## Asah1 – Acid ceramidase, Mus musculus [Q9WV54] (entries 1 to 237 of 474)

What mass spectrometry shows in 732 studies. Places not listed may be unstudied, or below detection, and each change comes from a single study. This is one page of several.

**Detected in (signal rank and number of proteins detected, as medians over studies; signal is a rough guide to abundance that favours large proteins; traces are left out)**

- liver-recruited macrophages	no. 32 of 4600 (1 study)
- alveolar macrophages	no. 44 of 4000 (1 study)
- splenic red pulp macrophages	no. 68 of 6400 (1 study)
- dorsal root ganglion macrophages	no. 45 of 1900 (1 study)
- microglia	no. 86 of 5600 (10 studies, middle half 36 to 95)
- preosteoclasts	no. 120 of 5600 (1 study)
- cultured microglia	no. 150 of 7000 (1 study)
- liver sinusoidal endothelial cells	no. 150 of 6500 (1 study)
- reprogrammed hepatocytes	no. 170 of 3800 (1 study)
- macrophages	no. 210 of 5500 (2 studies, 95 to 330)
- liver endothelial cells	no. 190 of 4100 (1 study)
- astrocytes	no. 270 of 6800 (2 studies, 270 to 280)
- KP-1 cells	no. 200 of 3600 (1 study)
- Hoxb8-derived macrophages	no. 240 of 5100 (2 studies, 220 to 260)
- peritoneal macrophages	no. 380 of 6800 (1 study)
- back skin dermis	no. 210 of 1900 (1 study)
- urine	no. 120 of 610 (5 studies, 46 to 360)
- pericytes	no. 340 of 5000 (1 study)
- Y1 cells	no. 310 of 3400 (1 study)
- sperm	no. 370 of 4200 (3 studies, 210 to 1500)
- bone marrow-derived macrophages	no. 350 of 3600 (13 studies, middle half 280 to 690)
- forebrain	no. 510 of 7600 (1 study)
- glomeruli	no. 600 of 9700 (1 study)
- spleen	no. 500 of 6300 (12 studies, middle half 260 to 740)
- brain endothelial cells	no. 390 of 3700 (6 studies, 130 to 500)
- pulmonary artery smooth muscle cells	no. 310 of 2200 (1 study)
- calvarial osteoblasts	no. 460 of 4800 (1 study)
- KPK cells	no. 400 of 3700 (1 study)
- lymph node fibroblastic reticular cells	no. 350 of 2800 (1 study)
- intestinal dendritic cells	no. 160 of 580 (1 study)
- pancreatic islets	no. 530 of 5700 (6 studies, 320 to 940)
- seminal vesicle fluid	no. 160 of 530 (2 studies, 120 to 210)
- tenocytes	no. 580 of 6200 (1 study)
- MutuDC cells	no. 600 of 6400 (1 study)
- cortical GFP-negative cells	no. 510 of 3900 (2 studies, 390 to 640)
- femur	no. 670 of 6200 (1 study)
- skin fibroblasts	no. 620 of 5400 (1 study)
- peritoneal exudate cells	no. 590 of 4700 (1 study)
- MIN6 cells	no. 660 of 5600 (2 studies, 460 to 860)
- gonadal adipose tissue	no. 720 of 6400 (1 study)
- lung fibroblasts	no. 760 of 7100 (1 study)
- dorsal root ganglion	no. 810 of 7900 (3 studies, 580 to 1200)
- gonadal white adipocytes	no. 800 of 7600 (1 study)
- forearm bone	no. 770 of 6400 (1 study)
- pelvis	no. 760 of 6100 (1 study)
- bone marrow-derived dendritic cells (Mus musculus with Murine coronavirus)	no. 500 of 2600 (1 study)
- bone marrow	no. 680 of 4400 (4 studies, 580 to 1000)
- kidney (Mus musculus with Mouse kidney parvovirus)	no. 470 of 2100 (1 study)
- osteoclasts	no. 600 of 3400 (1 study)
- neuroblastoma tumor	no. 980 of 8200 (2 studies, 860 to 1100)
- renal proximal tubule cells	no. 490 of 2000 (1 study)
- cortical cultures	no. 730 of 4200 (1 study)
- ear dermis	no. 500 of 2000 (1 study)
- lineage-negative bone marrow cells	no. 720 of 4000 (1 study)
- intestinal epithelial cells	no. 970 of 7300 (1 study)
- colon epithelium (Mus musculus with Citrobacter rodentium)	no. 920 of 6300 (1 study)
- blood myeloid cells	no. 900 of 6000 (1 study)
- mammary xenograft tumor (Homo sapiens with Mus musculus)	no. 1000 of 8100 (1 study)
- IMG microglial cells	no. 1000 of 7700 (2 studies, 760 to 1300)
- primary myoblasts	no. 830 of 5000 (2 studies, 790 to 870)
- cortico-hippocampal neurons	no. 720 of 3800 (1 study)
- feces (microbial community with Mus musculus)	no. 320 of 750 (1 study)
- subcutaneous white adipose tissue	no. 930 of 6100 (3 studies, 920 to 1200)
- immortalized bone marrow-derived macrophages	no. 800 of 4400 (5 studies, 610 to 1600)
- cortical cultures (Mus musculus with Human alphaherpesvirus 1)	no. 770 of 4100 (1 study)
- bone marrow-derived macrophages (Mus musculus with Mycobacterium avium)	no. 560 of 2100 (1 study)
- cerebral microvessels	no. 580 of 2300 (1 study)
- sublingual gland	no. 760 of 3900 (1 study)
- GT1-7 cells	no. 740 of 3700 (1 study)
- calvaria	no. 830 of 4600 (1 study)
- spinal cord macrophages	no. 1100 of 8400 (1 study)
- epididymal white adipose tissue	no. 860 of 4800 (5 studies, 790 to 1400)
- bone marrow inflammatory monocytes	no. 1000 of 6700 (1 study)
- cancer-associated fibroblasts	no. 930 of 5500 (1 study)
- bronchoalveolar lavage fluid	no. 410 of 1100 (3 studies, 100 to 420)
- podocytes	no. 930 of 5500 (2 studies, 380 to 1500)
- gastric epithelial cells	no. 830 of 4400 (1 study)
- superior mesenteric artery	no. 620 of 2400 (1 study)
- thymus	no. 1100 of 7900 (2 studies, 800 to 1400)
- nucleus accumbens	no. 740 of 3400 (2 studies, 610 to 870)
- cecum	no. 850 of 4200 (1 study)
- hepatoma cells	no. 1200 of 8600 (1 study)
- mIMCD-3 cells	no. 940 of 5100 (2 studies, 750 to 1100)
- jejunum	no. 980 of 5400 (3 studies, 260 to 1300)
- thoracic aorta	no. 1200 of 7900 (1 study)
- spinal cord neural stem cells	no. 990 of 5400 (1 study)
- spinal cord stem cell cultures	no. 950 of 4900 (1 study)
- hepatocytes	no. 980 of 5300 (4 studies, 800 to 2800)
- inhibitory forebrain neurons	no. 850 of 3800 (1 study)
- embryonic fibroblasts	no. 990 of 5000 (25 studies, middle half 680 to 1400)
- bone marrow-derived dendritic cells	no. 760 of 2900 (2 studies, 470 to 1000)
- visceral adipose tissue	no. 1100 of 6300 (2 studies, 530 to 1800)
- large intestine	no. 1200 of 7300 (1 study)
- mesangial cells	no. 850 of 3500 (1 study)
- ileum	no. 890 of 3800 (2 studies, 550 to 1200)
- C2C12 cells	no. 1100 of 6100 (2 studies, 780 to 1500)
- stomach	no. 1300 of 7700 (3 studies, 960 to 1500)
- small intestine epithelium	no. 940 of 4200 (2 studies, 710 to 1200)
- ovary	no. 1200 of 6900 (2 studies, 500 to 1900)
- lung	no. 1000 of 5000 (22 studies, middle half 720 to 1200)
- forebrain excitatory neurons	no. 1000 of 4700 (1 study)
- colon epithelial cells	no. 1000 of 4700 (5 studies, 740 to 1100)
- RAW264.7 cells	no. 1000 of 4900 (5 studies, 280 to 2000)
- B16 cells	no. 1100 of 5600 (1 study)
- small intestine	no. 1200 of 6000 (2 studies, 1000 to 1300)
- lung neutrophils	no. 940 of 4000 (2 studies, 560 to 1300)
- distal colon	no. 1200 of 6000 (1 study)
- kidney glomerulus	no. 1400 of 8800 (1 study)
- pancreas	no. 1300 of 7400 (2 studies, 1200 to 1400)
- cortical astrocytes	no. 1200 of 6500 (1 study)
- cecal submucosal edema	no. 690 of 2100 (1 study)
- LM3 cells	no. 1200 of 5800 (1 study)
- subcutaneous adipose tissue	no. 1200 of 6200 (2 studies, 870 to 1600)
- proximal colon	no. 1200 of 5900 (1 study)
- bEnd.3 cells	no. 1100 of 5300 (2 studies, 870 to 1400)
- pancreatic cancer cells	no. 1300 of 7100 (1 study)
- thalamus	no. 1500 of 8800 (1 study)
- cerebrospinal fluid	no. 680 of 1900 (4 studies, 550 to 860)
- hypothalamus	no. 1200 of 6000 (7 studies, 850 to 2000)
- J774A.1 cells	no. 1300 of 5900 (1 study)
- tear fluid	no. 590 of 1300 (2 studies, 480 to 700)
- bone marrow monocytes	no. 1100 of 4100 (1 study)
- AML12 cells	no. 1100 of 4100 (3 studies, 670 to 2000)
- immortalized macrophages	no. 1200 of 4900 (1 study)
- aortic arch	no. 680 of 1700 (1 study)
- hippocampal neurons	no. 1400 of 7300 (2 studies, 1000 to 1800)
- prostate	no. 940 of 3100 (2 studies, 680 to 1200)
- cortex	no. 1100 of 4200 (3 studies, 530 to 1700)
- kidney	no. 1200 of 5100 (25 studies, middle half 1100 to 1500)
- lung endothelial cells	no. 520 of 900 (1 study)
- sciatic nerve	no. 1300 of 5500 (6 studies, 750 to 1700)
- AML cells	no. 1300 of 5600 (1 study)
- kidney tubules	no. 1400 of 6100 (2 studies, 1300 to 1400)
- intestine	no. 1400 of 6000 (4 studies, 440 to 2300)
- Hoxb8-derived neutrophils	no. 1100 of 3900 (1 study)
- muscle stem cells	no. 1400 of 5900 (2 studies, 1200 to 1500)
- quadriceps muscle	no. 1200 of 4700 (2 studies, 830 to 1600)
- forepaw	no. 1100 of 3500 (1 study)
- 3T3-L1 adipocytes	no. 980 of 3000 (1 study)
- Paneth cells	no. 1200 of 4600 (1 study)
- Paneth cells (Mus musculus with Salmonella enterica)	no. 1200 of 4600 (1 study)
- hippocampal slice culture	no. 760 of 1800 (1 study)
- lung tumor	no. 1300 of 5000 (2 studies, 750 to 1900)
- saliva	no. 970 of 2700 (1 study)
- monocytic MDSCs	no. 800 of 1900 (1 study)
- middle cerebral artery	no. 610 of 1100 (1 study)
- bone marrow neutrophils	no. 1100 of 3700 (4 studies, 510 to 1600)
- midbrain	no. 1300 of 5100 (1 study)
- liver	no. 1300 of 4900 (84 studies, middle half 1100 to 1600)
- muscle	no. 1100 of 3500 (1 study)
- embryo head	no. 1600 of 7400 (1 study)
- submandibular gland	no. 1200 of 3900 (1 study)
- primary hepatocytes	no. 1300 of 4900 (2 studies, 1100 to 1600)
- suprachiasmatic nucleus	no. 740 of 1500 (1 study)
- diaphragm	no. 1500 of 6100 (1 study)
- cardiac outflow tract	no. 1500 of 6200 (1 study)
- intestinal organoids	no. 1400 of 5300 (2 studies, 940 to 1900)
- synovial fluid cells	no. 1100 of 3100 (1 study)
- skin	no. 1000 of 2700 (3 studies, 810 to 1800)
- brain	no. 1400 of 5100 (41 studies, middle half 1200 to 1900)
- pancreatic epithelial cells	no. 1500 of 5400 (1 study)
- corpus callosum	no. 1500 of 5100 (2 studies, 1400 to 1500)
- testis	no. 1500 of 5500 (8 studies, middle half 1100 to 1800)
- kidney medullary cells	no. 1300 of 4200 (1 study)
- circle of Willis	no. 1300 of 4000 (1 study)
- neural retina	no. 1600 of 6200 (2 studies, 1400 to 1900)
- CLU177 cells	no. 1300 of 4100 (1 study)
- Neuro-2a cells	no. 1700 of 6900 (3 studies, 1600 to 2300)
- neural stem cells	no. 1300 of 3600 (4 studies, 280 to 2300)
- brown adipose tissue	no. 1400 of 4600 (9 studies, middle half 1100 to 1700)
- colon	no. 1200 of 3300 (12 studies, middle half 710 to 1500)
- nucleus pulposus	no. 1400 of 4300 (1 study)
- γδT17 cells	no. 1700 of 6100 (1 study)
- B16-F10 cells	no. 1900 of 7400 (1 study)
- gastruloids	no. 1600 of 5000 (1 study)
- colon (Mus musculus with Citrobacter rodentium)	no. 1500 of 4700 (1 study)
- peritoneal mast cells	no. 1500 of 4700 (1 study)
- Purkinje cells	no. 1200 of 2600 (1 study)
- blood plasma	no. 950 of 1700 (2 studies, 300 to 1600)
- retina	no. 1500 of 4500 (10 studies, middle half 1200 to 2100)
- spermatogonia	no. 1800 of 5900 (2 studies, 1100 to 2400)
- cortical thymic epithelial cells	no. 1300 of 2900 (1 study)
- MH22a cells	no. 1800 of 6300 (1 study)
- iKras PDAC cells	no. 1700 of 5100 (1 study)
- fibroblasts	no. 1900 of 6400 (2 studies, 960 to 2800)
- hippocampal CA pyramidal cell layer	no. 1400 of 3800 (1 study)
- blastocyst	no. 1500 of 4300 (2 studies, 1100 to 2000)
- glomerulus	no. 1500 of 4200 (5 studies, 830 to 2200)
- C2C12 myotubes	no. 1400 of 3700 (4 studies, 1100 to 1900)
- pluripotent stem cells	no. 2000 of 7000 (1 study)
- spermatocytes	no. 2000 of 7000 (1 study)
- paw skin	no. 2000 of 6900 (2 studies, 2000 to 2100)
- cerebral cortex	no. 1700 of 4800 (14 studies, middle half 1300 to 2000)
- gastrocnemius muscle	no. 1600 of 4300 (2 studies, 1400 to 1800)
- granulosa cells	no. 1400 of 3200 (1 study)
- Th2 cells	no. 2100 of 7200 (2 studies, 2000 to 2100)
- small cell lung cancer cells	no. 1900 of 5700 (1 study)
- skeletal muscle fibers	no. 1100 of 1800 (1 study)
- adipose tissue	no. 2000 of 6500 (1 study)
- heart	no. 1700 of 4700 (20 studies, middle half 1400 to 2000)
- round spermatids	no. 2000 of 6100 (2 studies, 1500 to 2500)
- ventral tegmental area	no. 1500 of 3200 (1 study)
- cerebellum	no. 2000 of 5700 (8 studies, middle half 1500 to 2400)
- aorta	no. 1700 of 4400 (3 studies, 1300 to 2300)
- blood progenitor cells	no. 2400 of 8300 (1 study)
- hippocampus	no. 1800 of 4500 (36 studies, middle half 1300 to 2000)
- peripheral nerve	no. 1400 of 2900 (1 study)
- glomerular endothelial cells	no. 1700 of 4000 (1 study)
- primary neurons	no. 2500 of 9200 (1 study)
- ML-1 cells	no. 2200 of 7000 (1 study)
- spinal cord	no. 1500 of 3400 (4 studies, 960 to 2100)
- pancreatic ductal adenocarcinoma xenograft (Homo sapiens with Mus musculus)	no. 1400 of 2800 (1 study)
- soleus muscle	no. 1800 of 4500 (6 studies, 1300 to 2200)
- Th17 cells	no. 2100 of 6000 (1 study)
- N9 microglia	no. 2100 of 6300 (1 study)
- C2C12 myoblasts	no. 1100 of 1700 (1 study)
- right atrium	no. 2000 of 5500 (2 studies, 1300 to 2700)
- E0771 cells	no. 2100 of 6000 (1 study)
- prefrontal cortex	no. 2100 of 5600 (4 studies, 880 to 2500)
- BV-2 cells	no. 2100 of 6100 (4 studies, 1100 to 3500)
- pancreatic cancer organoids	no. 2000 of 5100 (1 study)
- left atrium	no. 2000 of 5300 (2 studies, 1300 to 2600)
- embryonic stem cells	no. 2000 of 5000 (24 studies, middle half 1300 to 2200)
- NSC-34 cells	no. 2200 of 6300 (1 study)
- dentate gyrus granule cell layer	no. 1700 of 3700 (1 study)
- NIH-3T3 cells	no. 2100 of 5300 (6 studies, 1500 to 3500)
- CD4+ T cells	no. 2400 of 7100 (7 studies, 970 to 2900)
- back skin	no. 1700 of 3600 (1 study)
- muscle satellite cells	no. 1500 of 2700 (1 study)
- hematopoietic progenitor cells	no. 2400 of 6600 (1 study)
- olfactory bulb	no. 2100 of 4800 (2 studies, 1100 to 3000)
- cortical neurons	no. 2200 of 5500 (7 studies, 1000 to 2800)
- activated CD4+ T cells	no. 2000 of 4600 (2 studies, 1400 to 2700)
- cardiomyocytes	no. 2300 of 5800 (2 studies, 2200 to 2500)
- tendon	no. 1800 of 3600 (1 study)
- MPC3 cells	no. 1600 of 2500 (1 study)
- cardiac endothelial cells	no. 1400 of 2100 (1 study)